# Glutathione peroxidase 3 (Gpx3) in Mus musculus

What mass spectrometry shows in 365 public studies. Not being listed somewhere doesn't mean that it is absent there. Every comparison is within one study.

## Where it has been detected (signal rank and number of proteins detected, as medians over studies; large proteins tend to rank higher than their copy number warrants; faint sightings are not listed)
  gonadal adipose tissue: no. 120 of 6400 (1 study)
  ascites: no. 60 of 1500 (2 studies, 41 to 80)
  kidney (Mus musculus with Mouse kidney parvovirus): no. 92 of 2100 (1 study)
  thoracic aorta: no. 180 of 7900 (1 study)
  subcutaneous white adipose tissue: no. 170 of 6100 (3 studies, 90 to 410)
  cecal submucosal edema: no. 100 of 2100 (1 study)
  amniotic fluid: no. 57 of 530 (1 study)
  aortic root: no. 130 of 2400 (1 study)
  kidney tubules: no. 260 of 6100 (2 studies, 250 to 260)
  blood plasma: no. 74 of 440 (19 studies, middle half 60 to 88)
  glomerulus: no. 280 of 6100 (5 studies, 80 to 1800)
  blood plasma (Mus musculus with Candida albicans): no. 80 of 450 (1 study)
  afferent mesenteric lymph: no. 69 of 330 (1 study)
  subcutaneous adipose tissue: no. 300 of 6200 (2 studies, 290 to 310)
  efferent mesenteric lymph: no. 73 of 350 (1 study)
  blood serum: no. 75 of 350 (7 studies, 36 to 100)
  synovial fluid: no. 180 of 2000 (1 study)
  renal proximal tubule cells: no. 190 of 2000 (1 study)
  adipose tissue: no. 350 of 6500 (1 study)
  visceral adipose tissue: no. 360 of 6300 (2 studies, 260 to 460)
  superior mesenteric artery: no. 240 of 2400 (1 study)
  muscle-tendon junction: no. 300 of 3400 (1 study)
  aorta: no. 280 of 2800 (6 studies, 220 to 480)
  tendon: no. 300 of 3000 (2 studies, 200 to 400)
  paw skin: no. 470 of 6900 (2 studies, 430 to 510)
  bronchoalveolar lavage fluid: no. 150 of 690 (4 studies, 64 to 270)
  epididymal white adipose tissue: no. 410 of 4800 (5 studies, 340 to 670)
  kidney: no. 430 of 4600 (29 studies, middle half 180 to 520)
  right atrium: no. 490 of 5500 (2 studies, 230 to 740)
  peritoneal fluid: no. 88 of 160 (1 study)
  sciatic nerve: no. 570 of 6400 (5 studies, 470 to 1400)
  left atrium: no. 510 of 5300 (2 studies, 230 to 800)
  large intestine: no. 610 of 7300 (1 study)
  cerebrospinal fluid: no. 220 of 900 (8 studies, middle half 200 to 260)
  urine: no. 180 of 600 (6 studies, 65 to 300)
  aortic arch: no. 310 of 1700 (3 studies, 160 to 420)
  flexor digitorum brevis muscle: no. 340 of 1700 (1 study)
  carotid artery: no. 150 of 300 (1 study)
  kidney cortex: no. 380 of 1800 (1 study)
  periodontal ligament: no. 200 of 500 (1 study)
  soleus muscle: no. 550 of 3500 (8 studies, middle half 450 to 600)
  prostate: no. 510 of 3100 (2 studies, 340 to 690)
  mammary xenograft tumor (Homo sapiens with Mus musculus): no. 840 of 8100 (1 study)
  lung: no. 690 of 5000 (21 studies, middle half 400 to 1000)
  right ventricle: no. 720 of 4800 (4 studies, 560 to 1600)
  extensor digitorum longus muscle: no. 610 of 3400 (2 studies, 580 to 640)
  bone marrow: no. 940 of 7600 (2 studies, 550 to 1300)
  feces (microbial community with Mus musculus): no. 300 of 750 (1 study)
  seminal vesicle: no. 270 of 560 (1 study)
  stomach: no. 990 of 7700 (3 studies, 640 to 1400)
  glomeruli: no. 1200 of 9700 (1 study)
  muscle: no. 730 of 3500 (1 study)
  skeletal muscle: no. 710 of 3200 (17 studies, middle half 540 to 1200)
  left ventricle: no. 890 of 4800 (5 studies, 560 to 1600)
  kidney glomerulus: no. 1200 of 8800 (1 study)
  sperm: no. 840 of 4200 (3 studies, 800 to 1700)
  brown adipose tissue: no. 850 of 4300 (11 studies, middle half 780 to 940)
  embryo: no. 1000 of 5400 (2 studies, 340 to 1700)
  rectus femoris muscle: no. 740 of 2700 (1 study)
  skin: no. 730 of 2600 (4 studies, 250 to 2400)
  neuroblastoma tumor: no. 1300 of 8200 (2 studies, 1100 to 1500)
  thymus: no. 1300 of 7900 (2 studies, 620 to 2000)
  jejunum: no. 1100 of 5400 (3 studies, 280 to 1400)
  saliva: no. 770 of 2700 (1 study)
  gonadal white adipose tissue: no. 480 of 1000 (1 study)
  full-grown oocytes: no. 930 of 3800 (2 studies, 500 to 1400)
  gastrocnemius muscle: no. 830 of 3100 (6 studies, 590 to 970)
  quadriceps muscle: no. 840 of 3100 (3 studies, 480 to 1100)
  blood myeloid cells: no. 1200 of 6000 (1 study)
  pancreatic islets: no. 1200 of 5700 (6 studies, 560 to 3500)
  sublingual gland: no. 1000 of 3900 (1 study)
  intestine: no. 1300 of 6000 (4 studies, 940 to 1700)
  lung tumor: no. 1200 of 5500 (1 study)
  submandibular gland: no. 1000 of 3900 (1 study)
  pancreas: no. 1500 of 7400 (2 studies)
  cecum: no. 1100 of 4200 (1 study)
  heart: no. 1000 of 3400 (33 studies, middle half 880 to 1200)
  small intestine: no. 1500 of 6900 (1 study)
  oocytes: no. 810 of 2000 (5 studies, 360 to 1700)
  kidney abscess (Mus musculus with Staphylococcus aureus): no. 830 of 2100 (1 study)
  abscess interface (Mus musculus with Staphylococcus aureus): no. 860 of 2200 (1 study)
  ileum: no. 1200 of 3800 (2 studies, 590 to 1700)
  ovary: no. 1600 of 6900 (2 studies, 1500 to 1700)
  mini-oocytes: no. 1500 of 6000 (1 study)
  cardiac outflow tract: no. 1500 of 6200 (1 study)
  heart infarct border zone: no. 1000 of 2900 (1 study)
  germinal vesicle oocytes: no. 1200 of 3800 (2 studies, 980 to 1500)
  heart left ventricle: no. 1300 of 4200 (5 studies, 420 to 1600)
  tibialis anterior muscle: no. 910 of 2000 (3 studies, 580 to 990)
  MII oocytes: no. 1500 of 5200 (2 studies, 1000 to 2000)
  metaphase II oocytes: no. 880 of 1600 (1 study)
  colon: no. 1400 of 3700 (10 studies, middle half 1200 to 1500)
  forepaw: no. 1400 of 3500 (1 study)
  head: no. 1800 of 5800 (1 study)
  cardiomyocytes: no. 1700 of 5500 (1 study)
  spleen: no. 2200 of 8100 (7 studies, 590 to 3400)
  dorsal root ganglion: no. 2200 of 7900 (3 studies, 1600 to 3600)
  back skin: no. 1600 of 3600 (1 study)
  back skin dermis: no. 1200 of 1900 (1 study)
  calvaria: no. 1900 of 4600 (1 study)
  colon (Mus musculus with Citrobacter rodentium): no. 2000 of 4700 (1 study)
  diaphragm: no. 2300 of 6100 (1 study)
  distal colon: no. 2300 of 6000 (1 study)
  late 1-cell embryo: no. 2300 of 5200 (2 studies, 1600 to 3000)
  liver: no. 2300 of 5400 (55 studies, middle half 1900 to 2700)
  hypothalamus: no. 2600 of 6700 (4 studies, 2400 to 2900)
  late 2-cell embryo: no. 2300 of 5200 (2 studies, 1900 to 2700)
  liver endothelial cells: no. 2100 of 4100 (1 study)
  peripheral nerve: no. 1800 of 2900 (1 study)
  testis: no. 2700 of 5900 (7 studies, 640 to 3900)
  proximal colon: no. 2800 of 5900 (1 study)
  intestinal epithelial cells: no. 3100 of 7300 (1 study)
  lung neutrophils: no. 2500 of 3800 (1 study)
  gonadal white adipocytes: no. 3700 of 7600 (1 study)
  circle of Willis: no. 2700 of 4000 (1 study)
  embryo head: no. 3800 of 7400 (1 study)
  neural retina: no. 3200 of 5300 (1 study)
  olfactory bulb: no. 3100 of 4800 (2 studies, 1800 to 4400)
  cerebral cortex: no. 3800 of 6800 (1 study)
  anterior presomitic mesoderm: no. 4000 of 7500 (1 study)
  thalamus: no. 4300 of 8800 (1 study)
  somites: no. 4100 of 7500 (1 study)
  posterior presomitic mesoderm: no. 4300 of 7400 (1 study)
  brain endothelial cells: no. 4500 of 7200 (1 study)
  hematopoietic progenitor cells: no. 4300 of 6600 (1 study)
  hippocampus: no. 5500 of 8400 (1 study)
  primary neurons: no. 5700 of 9200 (1 study)
  brain: no. 5500 of 8300 (3 studies, 3500 to 6200)

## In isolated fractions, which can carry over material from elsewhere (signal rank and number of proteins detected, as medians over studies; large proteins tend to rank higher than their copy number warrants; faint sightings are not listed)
  blood serum, depleted of abundant proteins: no. 46 of 760 (4 studies, 27 to 99)
  bronchoalveolar lavage fluid, extracellular vesicles: no. 34 of 220 (1 study)
  blood serum, VLDL: no. 76 of 960 (1 study)
  kidney, nuclear extract: no. 210 of 7200 (1 study)
  Melan-A cells, extracellular vesicles: no. 82 of 830 (1 study)
  blood serum, HDL: no. 71 of 610 (1 study)
  adipocytes, extracellular vesicles: no. 170 of 1800 (1 study)
  blood serum, LDL: no. 93 of 400 (1 study)
  tail tendon, soluble fraction: no. 270 of 2600 (1 study)
  blood plasma, extracellular vesicles: no. 250 of 1700 (2 studies, 110 to 380)
  kidney tubular epithelial cells, mitochondria: no. 280 of 1400 (1 study)
  liver, extracellular matrix: no. 400 of 2800 (1 study)
  heart left ventricle, soluble fraction: no. 640 of 3800 (1 study)
  gastrocnemius muscle, soluble fraction: no. 710 of 4300 (1 study)
  skeletal muscle, insoluble fraction: no. 470 of 1800 (1 study)
  lung, nuclear extract: no. 1000 of 7400 (1 study)
  lung, insoluble fraction: no. 560 of 2000 (1 study)
  skeletal muscle, soluble fraction: no. 820 of 3100 (1 study)

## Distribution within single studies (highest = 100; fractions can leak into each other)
  right atrium 100, left atrium 82, right ventricle 31, left ventricle 25
  kidney 100, lung 44, heart 40, liver 34, down to cerebellum 24
  kidney 100, brain 6, liver 6
  kidney 100
  MII oocytes 100, late 1-cell embryo 55, late 2-cell embryo 40
  MII oocytes 100, late 2-cell embryo 58, late 1-cell embryo 55, 4-cell embryo 48, down to blastocyst 17
  kidney 100, liver 12, brain 6
  kidney 100, subcutaneous white adipose tissue 55, gonadal adipose tissue 42, heart 30, down to brain 1
  sciatic nerve 100, paw skin 96, dorsal root ganglion 22, dorsal spinal cord 7
  septum 100, striatum 64, tectum 64, cerebellum 42, down to frontal cortex 24

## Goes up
  Myc knockout vs control, in splenic follicular B cells from mice, sorted and activated in culture with anti-IgM and IL-4 for 24 h: 4.4x (n=3)
  Stab1 knockout vs Stab1 wild type, both on ApoE knockout background, in blood plasma of ApoE knockout mice: 2.1x (n=5)
  Ant2 knockout vs wild type, in CD8 T cells from spleen of mice: quantified only in Ant2 knockout (n=5)
  pexidartinib (PLX3397) microglia depletion vs untreated control, in cerebrospinal fluid of 3-month-old C57BL/6J mice: 1.5x (n=9)
  treated vs untreated, in distal colon of mice: 1.8x (n=8)
  oxaliplatin (50 uM, 48 h) vs vehicle, in cultured dorsal root ganglion explants of adult wild-type mice: 1.8x (n=4)
  oxaliplatin (25 uM, 48 h) vs vehicle, in cultured dorsal root ganglion explants of adult wild-type mice: 1.5x (n=4)
  Fbn1 G234D/G234D homozygous mutant vs wild type, in secretome of cultured mouse dermal fibroblasts: 2.1x (n=3)
  heterozygous Chchd10 mutant knock-in vs wild type, in heart tissue of mice: 2.2x (n=4)
  AAV wild-type Rbm20 vs PBS, in wild-type mice, in hearts of mice: 2x (n=4)
  Rbm20-R636Q homozygous (DCM) vs wild type, both given PBS, in hearts of mice: 1.3x (n=4)
  desmin knock-out vs wild type, in left ventricular cardiac tissue of six-month-old mice: 2.7x (n=5)
  TGFB1 vs untreated, in wild-type hepatocytes, in conditioned medium (secretome) of cultured wild-type mouse hepatocytes: quantified only in WT TGFB1 (n=4)
  TGFB1 vs untreated, in c-Rel knockout hepatocytes, in conditioned medium (secretome) of cultured c-Rel knockout mouse hepatocytes: quantified only in cRel KO TGFB1 (n=4)
  AEP knockout vs wild type, in kidney lysosomal fractions of mice: 2.7x (n=3)
  4 weeks vs 1 week of age, in kidney of C57BL/6J mice: 1.7x (n=10)
  CCl4 vs olive oil control, in liver of male C57BL/6 mice: 1.7x (n=3)
  liver-specific Lonp1 knockout vs wild type, in liver of mice: 2.3x (n=3)
  bleomycin (21 days) vs PBS, in wild type, in lung of adult C57BL/6J mice: 1.5x (n=3)
  IgE, IL-4 and IL-33 vs untreated, in cultured primary mouse mast cells: quantified only in IgE + IL-4 + IL-33 (n=4)
  postnatal day 5 vs day 2, in oocytes isolated from mouse ovaries: 5.1x (n=6)
  cerulein-induced acute pancreatitis vs sham, in pancreas of mice: 1.7x (n=6)
  14-week-old vs 4-week-old females, in paw skin (dermis and epidermis) of C57BL/6J mice: 1.8x (n=4)
  hormone pellet (8 weeks) vs untreated, in prostate tissue of mice: 4x (n=7)
  treated vs untreated, in proximal colon of mice: 1.8x (n=8)
  Pkp2 conditional knockout vs control, in right ventricle of mice: 1.5x (n=5)
  14-week-old vs 4-week-old females, in sciatic nerve of C57BL/6J mice: 2.3x (n=3)
  smooth muscle-specific LRP1 knockout vs wild type, in superior mesenteric artery of 14-week-old mice: 1.8x (n=4)
  hypoxia vs normoxia, wild type, in murine T cells: quantified only in WT hypoxia (n=4)
  corneal abrasion (18 h) vs basal, in Pax6+/+ mice, in tears of adult female mice: quantified only in Female WT abraded (n=5)
  NHWD870 (4 mg/kg, 3 weeks) vs untreated, in testis of six-week-old male C57 mice: 1.7x (n=3)

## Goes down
  obese vs lean mice, ultracentrifugation-isolated AdEVs, in adipocyte-derived extracellular vesicles from epididymal white adipose tissue of male C57BL/6J mice, isolated by ultracentrifugation: 1.9x (n=4)
  day 15 vs day 13, in amniotic fluid of mouse fetuses: 1.9x (n=3)
  day 17 vs day 11, in amniotic fluid of mouse fetuses: 2.2x (n=3)
  blastocyst vs full-grown oocyte, in blastocysts from C57BL/6J female x PWK/PhJ male mice, cultured in vitro from 8-cell embryos vs full-grown oocytes of C57BL/6J female mice: quantified only in Full-grown oocyte (n=2)
  Candida albicans infection vs naive, in wild-type mice, in blood plasma of C57BL/6J wild-type mice: 2.2x (n=6)
  yeast infection (72 h) vs naive, in wild-type mice, in blood plasma of 8-week-old C57BL/6J wild-type mice: 2.2x (n=6)
  5 days after Trypanosoma brucei brucei infection vs before infection, in haptoglobin-knockout mice, in blood plasma of haptoglobin-knockout mice: 1.8x (n=4)
  12 days after Trypanosoma brucei brucei infection vs before infection, in control Black mice, in blood plasma of C57BL/6 (Black) mice: 2.6x (n=3)
  GATA-2 -77 enhancer mutant vs wild type, in FACS-sorted blood progenitor cells from mice: 6.6x (n=3)
  adenine-induced chronic kidney disease vs control diet, both vehicle-treated, in blood serum of adult male C57BL/6JCrl mice: 2x (n=5)
  LPS (48 h) vs unchallenged, wild type mice, in bronchoalveolar lavage fluid of mice: 1.6x
  LPS (48 h) vs unchallenged, mannose receptor knockout mice, in bronchoalveolar lavage fluid of mice: 1.8x
  12 weeks high-fat diet vs chow diet, in wild type, in brown adipose tissue of mice: 1.5x (n=4)
  CCDC134 knockout vs control sgRen, in Hoxb8-immortalized myeloid progenitors from C57BL/6 mice differentiated into macrophages in culture: 2.1x (n=4)
  high-fat diet-induced obesity vs chow-fed control, in inguinal white adipose tissue of adult male C57BL/6J mice: 1.9x (n=5)
  late 1-cell embryos vs MII oocytes, in late 1-cell embryos of B6D2F1 mice vs metaphase II oocytes of B6D2F1 mice: 1.8x (n=2)
  DEN-induced tumor vs saline-treated liver, in mitochondria isolated from liver of adult C3H/HeJ mice: 6.5x (n=8)
  NPLC0393 vs no NPLC0393, both with CCl4, in liver of male C57BL/6 mice: 1.7x (n=3)
  Adh5 knockout vs wild type, both bleomycin-treated, in lung of adult C57BL/6J mice: 1.4x (n=3)
  4F mini-oocytes (day 21) vs in vivo fully grown oocytes, in oocyte-like cells (mini-oocytes) induced in culture from mouse embryonic stem cells vs fully grown oocytes collected from ovaries of mice: 7.5x (n=3)
  8F mini-oocytes (day 21) vs in vivo fully grown oocytes, in oocyte-like cells (mini-oocytes) induced in culture from mouse embryonic stem cells vs fully grown oocytes collected from ovaries of mice: 8.5x (n=3)
  morula vs 8-cell embryo, in mouse oocytes and preimplantation embryos: 2.2x (n=3)

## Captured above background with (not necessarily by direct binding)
  anti-ESRRB IP vs control antibody IP, asynchronous cells, in control-antibody and anti-ESRRB chromatin immunoprecipitates from crosslinked mouse E14 embryonic stem cells: quantified only in Asyn ESRRB IP (n=3)
  PROX1 pull-down vs control IgG, in anti-PROX1 and control IgG chromatin pull-downs from crosslinked nuclear extracts of liver of adult C57BL/6N mice: 2x (n=4)
  BMAL1 pull-down vs IgG control, ZT7, in chromatin immunoprecipitates from formaldehyde-crosslinked lung of C57BL/6N mice: 3.6x (n=3)

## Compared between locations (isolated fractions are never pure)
  distal vs proximal colon epithelium, in Mus musculus: 1.6x higher (n=4)
  dorsal spinal cord vs dorsal root ganglia, in Mus musculus: 3.4x lower (n=6)
  heart vs skeletal muscle, in Mus musculus: 1.7x higher (n=4)
  kidney vs brain, in Mus musculus: 17x higher (n=2)
  kidney vs liver, ZT4, in Mus musculus nuclear extract: 110x higher (n=3)
  kidney vs liver, ZT7, in Mus musculus nuclear extract: 140x higher (n=3)
  kidney vs liver, ZT10, in Mus musculus nuclear extract: 19x higher (n=3)
  abscess vs cortex, 10 days post infection, in Mus musculus: 7.3x lower (n=2)
  left atrium vs left ventricle, in heart tissue of mice: 3x higher (n=3)
  liver vs kidney, in Mus musculus: 2.8x lower (n=4)
  liver vs brain, in Mus musculus: 2.1x higher (n=2)
  lung vs liver, ZT7, in Mus musculus nuclear extract: 11x higher (n=3)
  lung vs liver, ZT10, in Mus musculus nuclear extract: 15x higher (n=3)
  right atrium vs right ventricle, in heart tissue of mice: 3.2x higher (n=3)
  epithelial cell-enriched fraction vs whole jejunum tissue, in Mus musculus: 6.2x lower (n=9)
  tendon vs central muscle, in soleus muscle of mice, dissected into parts: 2.1x higher (n=4)